PC 32:2

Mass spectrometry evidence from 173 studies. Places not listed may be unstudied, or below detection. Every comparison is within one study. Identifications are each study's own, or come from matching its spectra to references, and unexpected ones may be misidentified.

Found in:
blood plasma (Homo sapiens) — 25 studies
liver (Mus musculus) — 16 studies
blood plasma (Mus musculus) — 13 studies
blood serum (Homo sapiens) — 11 studies
blood serum (Mus musculus) — 6 studies
blood plasma (Rattus norvegicus) — 5 studies
skeletal muscle (Mus musculus) — 4 studies
heart (Mus musculus) — 4 studies
cerebral cortex (Mus musculus) — 4 studies
head (Drosophila melanogaster) — 3 studies
subcutaneous adipose tissue (Homo sapiens) — 3 studies
cecal contents (Mus musculus) — 3 studies
sciatic nerve (Mus musculus) — 3 studies
blood serum (Rattus norvegicus) — 3 studies
breast cancer cell lines (Homo sapiens) — 2 studies
kidney cancer cell lines (Homo sapiens) — 2 studies
liver cancer cell lines (Homo sapiens) — 2 studies
prostate cancer cell lines (Homo sapiens) — 2 studies
stomach cancer cell lines (Homo sapiens) — 2 studies
thyroid cancer cells (Homo sapiens) — 2 studies
urinary tract cancer cells (Homo sapiens) — 2 studies
visceral adipose tissue (Homo sapiens) — 2 studies
white adipose tissue (Homo sapiens) — 2 studies
Huh-7 Lok cells (Homo sapiens) — 2 studies
liver (Homo sapiens) — 2 studies
brain (Mus musculus) — 2 studies
kidney (Mus musculus) — 2 studies
retina (Mus musculus) — 2 studies
basal ganglia (Mus musculus) — 2 studies
cerebellum (Mus musculus) — 2 studies
hippocampus (Mus musculus) — 2 studies
hypothalamus (Mus musculus) — 2 studies
medulla (Mus musculus) — 2 studies
midbrain (Mus musculus) — 2 studies
olfactory bulb (Mus musculus) — 2 studies
pons (Mus musculus) — 2 studies
thalamus (Mus musculus) — 2 studies
lung airways (Mus musculus) — 2 studies
colon (Rattus norvegicus) — 2 studies
liver (Rattus norvegicus) — 2 studies
eggs (Aedes albopictus) — 1 study
bulb (Allium sativum) — 1 study
shoot (Arabidopsis thaliana) — 1 study
blood plasma (Bos taurus) — 1 study
follicular fluid (Bos taurus) — 1 study
blood serum (Bos taurus) — 1 study
duodenum (Canis lupus familiaris) — 1 study
ileum (Canis lupus familiaris) — 1 study
colon (Canis lupus familiaris) — 1 study
rectum (Canis lupus familiaris) — 1 study
blood plasma (Canis lupus familiaris) — 1 study
skeletal muscle (Danio rerio) — 1 study
larva (Danio rerio) — 1 study
fruit (Fragaria x ananassa) — 1 study
autonomic ganglia cancer cell lines (Homo sapiens) — 1 study
biliary tract cancer cell lines (Homo sapiens) — 1 study
bone cancer cell lines (Homo sapiens) — 1 study
central nervous system cancer cell lines (Homo sapiens) — 1 study
endometrium cancer cell lines (Homo sapiens) — 1 study
haematopoietic and lymphoid cancer cell lines (Homo sapiens) — 1 study
large intestine cancer cell lines (Homo sapiens) — 1 study
lung cancer cell lines (Homo sapiens) — 1 study
esophagus cancer cell lines (Homo sapiens) — 1 study
ovary cancer cell lines (Homo sapiens) — 1 study
pancreas cancer cell lines (Homo sapiens) — 1 study
pleura cancer cell lines (Homo sapiens) — 1 study
salivary gland cancer cell lines (Homo sapiens) — 1 study
skin cancer cell lines (Homo sapiens) — 1 study
soft tissue cancer cell lines (Homo sapiens) — 1 study
upper aerodigestive tract cancer cell lines (Homo sapiens) — 1 study
MDA-MB-468 cells (Homo sapiens) — 1 study
SKOV3IP1 cells (Homo sapiens) — 1 study
urine (Homo sapiens) — 1 study
kidney (Homo sapiens) — 1 study
bronchoalveolar lavage fluid (Homo sapiens) — 1 study
Huh7 cells (Homo sapiens) — 1 study
GSC 8-11 cells (Homo sapiens) — 1 study
pancreatic cyst fluid (Homo sapiens) — 1 study
skeletal muscle (Homo sapiens) — 1 study
muscle (Homo sapiens) — 1 study
AML cell lines (Homo sapiens) — 1 study
B-cell ALL cell lines (Homo sapiens) — 1 study
B-cell lymphoma cell lines (Homo sapiens) — 1 study
CML cell lines (Homo sapiens) — 1 study
Ewing sarcoma cell lines (Homo sapiens) — 1 study
T-cell ALL cell lines (Homo sapiens) — 1 study
T-cell lymphoma cell lines (Homo sapiens) — 1 study
bile duct cancer cell lines (Homo sapiens) — 1 study
chondrosarcoma cell lines (Homo sapiens) — 1 study
colorectal cancer cell lines (Homo sapiens) — 1 study
endometrial cancer cell lines (Homo sapiens) — 1 study
esophageal cancer cell lines (Homo sapiens) — 1 study
giant cell tumor cells (Homo sapiens) — 1 study
glioma cells (Homo sapiens) — 1 study
other leukemia cell lines (Homo sapiens) — 1 study
NSCLC cell lines (Homo sapiens) — 1 study
small cell lung cancer cells (Homo sapiens) — 1 study
diffuse large B-cell lymphoma cell lines (Homo sapiens) — 1 study
Hodgkin lymphoma cell lines (Homo sapiens) — 1 study
medulloblastoma cell lines (Homo sapiens) — 1 study
melanoma cell lines (Homo sapiens) — 1 study
mesothelioma cell lines (Homo sapiens) — 1 study
multiple myeloma cells (Homo sapiens) — 1 study
neuroblastoma cell lines (Homo sapiens) — 1 study
osteosarcoma cell lines (Homo sapiens) — 1 study
ovarian cancer cell lines (Homo sapiens) — 1 study
pancreatic cancer cell lines (Homo sapiens) — 1 study
soft tissue sarcoma cells (Homo sapiens) — 1 study
upper aerodigestive cancer cells (Homo sapiens) — 1 study
K562 cells (Homo sapiens) — 1 study
iPSC-derived cardiomyocytes (Homo sapiens) — 1 study
BT-549 cells (Homo sapiens) — 1 study
CD4+ T cells (Homo sapiens) — 1 study
breast milk (Homo sapiens) — 1 study
cerebrospinal fluid (Homo sapiens) — 1 study
jejunum lumen (Homo sapiens) — 1 study
melanoma xenograft tumor (Homo sapiens with Mus musculus) — 1 study
esophagus (Homo sapiens) — 1 study
prostate (Homo sapiens) — 1 study
22Rv1 cells (Homo sapiens) — 1 study
induced pluripotent stem cells (Homo sapiens) — 1 study
pluripotent stem cells (Homo sapiens) — 1 study
definitive endoderm (Homo sapiens) — 1 study
anterior foregut endoderm (Homo sapiens) — 1 study
lung progenitor cells (Homo sapiens) — 1 study
hepatocytes (Homo sapiens) — 1 study
HCT116 cells (Homo sapiens) — 1 study
umbilical cord blood plasma (Homo sapiens) — 1 study
cord blood plasma (Homo sapiens) — 1 study
HOG cells (Homo sapiens) — 1 study
brain organoids (Homo sapiens) — 1 study
HepG2 cells (Homo sapiens) — 1 study
prostate cell lines (Homo sapiens) — 1 study
HEK293T cells (Homo sapiens) — 1 study
neutrophils (Homo sapiens) — 1 study
thyroid (Homo sapiens) — 1 study
A375 cells (Homo sapiens) — 1 study
U2OS cells (Homo sapiens) — 1 study
feces (Homo sapiens) — 1 study
MIA PaCa-2 cells (Homo sapiens) — 1 study
frontal cortex (Homo sapiens) — 1 study
blood (Homo sapiens) — 1 study
peritoneal fluid (Homo sapiens) — 1 study
foreskin fibroblasts (Homo sapiens with human cytomegalovirus) — 1 study
foreskin fibroblasts (Homo sapiens) — 1 study
foreskin fibroblasts (Homo sapiens with Human betaherpesvirus 5) — 1 study
umbilical vein endothelial cells (Homo sapiens) — 1 study
ARPE-19 cells (Homo sapiens) — 1 study
MRC-5 cells (Homo sapiens) — 1 study
MRC-9 cells (Homo sapiens) — 1 study
HT-1080 cells (Homo sapiens) — 1 study
A549 cells (Homo sapiens) — 1 study
foreskin fibroblasts (Human betaherpesvirus 5) — 1 study
umbilical vein endothelial cells (Human betaherpesvirus 5) — 1 study
ARPE-19 cells (Human betaherpesvirus 5) — 1 study
MRC-5 cells (Human betaherpesvirus 5) — 1 study
MRC-9 cells (Human betaherpesvirus 5) — 1 study
leaf (Lactuca sativa) — 1 study
fruit (Malus domestica) — 1 study
juvenile whole animal (Metacarcinus magister) — 1 study
whole animal (Metacarcinus magister) — 1 study
ear skin (Mus musculus) — 1 study
small intestine (Mus musculus) — 1 study
testis (Mus musculus) — 1 study
embryonic fibroblasts (Mus musculus) — 1 study
embryonic stem cells (Mus musculus) — 1 study
induced pluripotent stem cells (Mus musculus) — 1 study
intestine (Mus musculus) — 1 study
proximal small intestine (Mus musculus) — 1 study
distal small intestine (Mus musculus) — 1 study
gastric antrum (Mus musculus) — 1 study
gastric corpus (Mus musculus) — 1 study
dorsal root ganglion (Mus musculus) — 1 study
macrophages (Mus musculus) — 1 study
epididymal adipose tissue (Mus musculus) — 1 study
cecum (Mus musculus) — 1 study
cecum (Mus musculus with Bacteroides thetaiotaomicron) — 1 study
RAW264.7 cells (Mus musculus) — 1 study
CH12 cells (Mus musculus) — 1 study
C2C12 cells (Mus musculus) — 1 study
blood serum (Mus musculus with Toxoplasma gondii) — 1 study
spinal cord (Mus musculus) — 1 study
adipose tissue (Mus musculus) — 1 study
lung (Mus musculus) — 1 study
heart ventricle (Mus musculus) — 1 study
mPDAC1 cells (Mus musculus) — 1 study
pancreatic cancer cells (Mus musculus) — 1 study
feces (Mus musculus) — 1 study
CD4+ T cells (Mus musculus) — 1 study
portal vein plasma (Mus musculus) — 1 study
leaf (Ocimum basilicum) — 1 study
blood serum (Oncorhynchus mykiss) — 1 study
supraspinatus muscle (Rattus norvegicus) — 1 study
distal colon (Rattus norvegicus) — 1 study
intestinal neoplasm (Rattus norvegicus) — 1 study
hippocampus (Rattus norvegicus) — 1 study
cortex (Rattus norvegicus) — 1 study
hypothalamus (Rattus norvegicus) — 1 study
gastrocnemius muscle (Rattus norvegicus) — 1 study
skeletal muscle (vastus lateralis) (Rattus norvegicus) — 1 study
heart (Rattus norvegicus) — 1 study
kidney (Rattus norvegicus) — 1 study
adrenal gland (Rattus norvegicus) — 1 study
spleen (Rattus norvegicus) — 1 study
ovary (Rattus norvegicus) — 1 study
lung (Rattus norvegicus) — 1 study
small intestine (Rattus norvegicus) — 1 study
brown adipose tissue (Rattus norvegicus) — 1 study
white adipose tissue (Rattus norvegicus) — 1 study
vena cava (Rattus norvegicus) — 1 study
cultured cells (Saccharomyces cerevisiae) — 1 study
adult female worms (Schistosoma mansoni) — 1 study
fruit (Solanum lycopersicum) — 1 study
cultured cells (Trypanosoma brucei brucei) — 1 study

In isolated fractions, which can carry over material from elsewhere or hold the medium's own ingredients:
culture medium (Cricetulus griseus) — 1 study
endometrial mesenchymal stem cells, culture medium (Homo sapiens) — 1 study
blood plasma, HDL (Homo sapiens) — 1 study
skeletal muscle, mitochondria (Homo sapiens) — 1 study
frontal cortex, extracellular vesicles (Homo sapiens) — 1 study
gastric antrum, isolated glands (Mus musculus) — 1 study
gastric corpus, isolated glands (Mus musculus) — 1 study
RAW264.7 cells, dense microsomes (Mus musculus) — 1 study
RAW264.7 cells, mitochondria (Mus musculus) — 1 study
RAW264.7 cells, nucleus (Mus musculus) — 1 study
RAW264.7 cells, plasma membrane (Mus musculus) — 1 study
skeletal muscle, mitochondria (Mus musculus) — 1 study
gastrocnemius muscle, mitochondria (Rattus norvegicus) — 1 study
kidney cortex, mitochondria (Rattus norvegicus) — 1 study

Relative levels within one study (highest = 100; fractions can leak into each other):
Mus musculus: olfactory bulb 100, cerebral cortex 44, thalamus 40, medulla 37, down to hippocampus 31

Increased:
blood plasma of healthy adult volunteers; enteral nutrition diet vs omnivore diet, day 5: 1.5× (n=9)
blood plasma of male Wistar rats; diet-induced obesity vs lean: 4.6× (n=4)
blood plasma of adult male F344 rats; 8 weeks of endurance treadmill training vs 8 weeks sedentary control: 1.7× (n=5)
plasma of female mice with experimental autoimmune encephalomyelitis; lauric acid-rich diet vs normal chow, both with vehicle: 6.1× (n=9)
blood plasma of Ldlr-/- mice fed a high-fat diet enriched in trans unsaturated fatty acids vs blood plasma of Ldlr-/- mice fed a high-fat diet enriched in cis unsaturated fatty acids; trans vs cis unsaturated high-fat diet: 2.8× (n=10)
serum of adult male C57BL/6 mice; deoxycholic acid in drinking water vs plain water, both on chow diet: 1.6× (n=11)
blood serum of male Wistar rats; diet-induced obesity vs lean: 4.2× (n=5)
hearts (ventricles) of adult male FVB/N mice; severe transverse aortic constriction vs sham surgery: 1.6× (n=5)
heart of adult male F344 rats; 8 weeks of endurance training vs sedentary control: 1.6× (n=5)
left ventricle heart tissue of mice; infarct region 3 h after ischemia/reperfusion vs sham control: 1.7× (n=6)
left ventricle heart tissue of mice; infarct region 24 h after ischemia/reperfusion vs sham control: 2.1× (n=6)
left ventricle heart tissue of mice; infarct region 3 days after ischemia/reperfusion vs sham control: 2.1× (n=6)
left ventricle heart tissue of mice; border region 24 h after ischemia/reperfusion vs sham control: 2.5× (n=6)
left ventricle heart tissue of mice; border region 3 days after ischemia/reperfusion vs sham control: 2.2× (n=6)
ventricles of 26-week-old female mice; alkylglycerol diet vs standard chow, in non-transgenic mice: 1.7× (n=11)
microdissected lung airways of adult male BALB/c mice; house dust mite sensitization vs saline, filtered air: 1.8× (n=8)
mouse mPDAC1 pancreatic cancer cells cultured in RPMI; tung oil-BSA vs fatty acid-free BSA, cells in RPMI: 1.6× (n=3)
mouse mPDAC1 pancreatic cancer cells cultured in TIFM (tumor interstitial fluid medium); tung oil-BSA vs fatty acid-free BSA, cells in TIFM: 2× (n=3)
KrasG12D; Trp53-null mouse pancreatic ductal adenocarcinoma cells (mPDAC1) cultured in RPMI-1640; lipid-depleted vs lipid-replete serum, in RPMI: 6.5× (n=3)
KrasG12D; Trp53-null mouse pancreatic ductal adenocarcinoma cells (mPDAC1) cultured in TIFM; lipid-depleted vs lipid-replete serum, in TIFM: 2.7× (n=3)
thioglycollate-elicited peritoneal macrophages of male mice; high cholesterol/high fat diet vs normal diet, both wild type: 2.1× (n=9)
thioglycollate-elicited peritoneal macrophages of male mice; high cholesterol/high fat diet vs normal diet, both Ldlr knockout: 2.4× (n=9)
spinal cord of Plp1-iCKO-Myrf mice; Cre-positive (Myrf loss) vs Cre-negative, 12 weeks after tamoxifen: 16× (n=5)
spinal cord of Plp1-iCKO-Myrf mice; Cre-positive (Myrf loss) vs Cre-negative, 18 weeks after tamoxifen: 5.7× (n=8)
left supraspinatus muscle of rats; 10 days after rotator cuff tear vs before tear: 2.4× (n=5)
left supraspinatus muscle of rats; 30 days after rotator cuff tear vs before tear: 1.6× (n=5)
testis of 8-10 week old male C57BL/6J mice; Fads2 knockout vs wild type: 5.1× (n=3)
human urine; focal segmental glomerulosclerosis vs healthy: 2.7× (n=9)
human urine; minimal change disease vs healthy: 1.5× (n=10)
ventricles of approximately 20-week-old female FVB/N mice; dnPI3K transgene (homozygous) vs non-transgenic, females: 1.9× (n=11)
ventricles of approximately 20-week-old male FVB/N mice; dnPI3K transgene (homozygous) vs non-transgenic, males: 2× (n=7)

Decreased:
plasma of 36-week-old non-obese diabetic (NOD) mice; diabetic (type 1 diabetes) vs non-diabetic: 1.9× (n=30)
plasma of obese postmenopausal breast cancer survivors on the Ornish diet weight-loss program; 1 month vs baseline on the Ornish diet: 1.5× (n=10)
plasma of obese postmenopausal breast cancer survivors on the Ornish diet weight-loss program; 6 months vs baseline on the Ornish diet: 1.6× (n=10)
plasma of obese postmenopausal breast cancer survivors on the South Beach diet weight-loss program; 1 month vs baseline on the South Beach diet: 2× (n=10)
blood plasma of male C57BL/6 mice; high-fat diet vs control diet, at 16 weeks: 1.7× (n=10)
plasma of 129S1/SvImJ mice from Jackson Laboratory; high-fat diet with placebo vs chow diet: 1.8× (n=4)
plasma of 129S6/SvEvTac mice from Taconic Farms; high-fat diet with placebo vs chow diet: 1.8× (n=4)
blood plasma of fasted adult Beagle dogs in the prednisolone study; prednisolone (3 days) vs before treatment: 1.5× (n=8)
blood plasma of rats fed a high-fat diet vs blood plasma of rats fed a low-fat control diet; high-fat diet vs low-fat control diet, before meal: 2.4× (n=10)
blood plasma of rats fed a high-fat diet vs blood plasma of rats fed a low-fat control diet; high-fat diet vs low-fat control diet, after meal: 2.2× (n=10)
blood plasma of 26-week-old female mice; alkylglycerol diet vs standard chow, in dilated cardiomyopathy: 1.6× (n=7)
blood plasma of 26-week-old female mice; alkylglycerol diet vs standard chow, in non-transgenic mice: 2.1× (n=11)
blood plasma of 26-week-old male mice; alkylglycerol diet vs standard chow, in dilated cardiomyopathy: 1.7× (n=8)
blood plasma of adult male FVB/NJ mice; streptozotocin-induced diabetes (16 weeks) vs non-diabetic vehicle: 2× (n=6)
human blood plasma; pancreatic cancer vs healthy: 1.8× (n=104)
cecal contents of 129S6/SvEvTac mice; high-fat diet (placebo water) vs chow diet: 23× (n=4)
cecal contents of C57BL/6J mice; metronidazole vs placebo, both on high-fat diet: 5.8× (n=4)
cecal contents of C57BL/6J mice; vancomycin vs placebo, both on high-fat diet: 6.5× (n=4)
cecal contents of male 129S1 mice fed a high-fat diet vs cecal contents of male C57BL/6J mice fed a high-fat diet; 129S1 vs C57BL/6J: 6.4× (n=6)
cecal contents of male 129S6 mice fed a high-fat diet vs cecal contents of male C57BL/6J mice fed a high-fat diet; 129S6 vs C57BL/6J: 7.5× (n=6)
esophageal biopsy tissue from patients; esophageal adenocarcinoma vs healthy normal esophagus: 1.7× (n=10)
feces of adult male C57BL/6 mice; Altered Schaedler flora colonization vs germ-free: 1.7× (n=6)
feces of adult male C57BL/6 mice; specific pathogen free microbiota vs germ-free: 2.1× (n=6)
heart of 75-day-old mice; high fat diet vs control diet, in CHCHD10 S55L heterozygous mice: 1.9× (n=8)
cultured primary human hepatocytes; fatty acid-enriched medium vs untreated: 4.4× (n=4)
human K562 cells; 1000 nM methotrexate (24 h) vs vehicle: 2.7× (n=10)
liver of male C57BL/6J mice; aged (112 weeks) vs young (8 weeks): 1.5× (n=5)
liver of adult male C57BL/6JRcc mice; high-fat diet vs control diet after lactation, control diet from mother and during lactation: 2× (n=3)
human MDA-MB-468 breast cancer cells; 370 µM homocysteine for 8 h vs 100 µM methionine at 0 h: 1.8× (n=3)

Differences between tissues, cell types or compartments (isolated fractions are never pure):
Canis lupus familiaris; colon vs ileum: 10× higher (n=6)
Homo sapiens; cord blood vs first trimester maternal plasma: 2.9× lower (n=44)
brain regions of 92-week-old wild-type C57BL/6N mice; olfactory bulb vs cerebral cortex: 2.3× higher (n=15)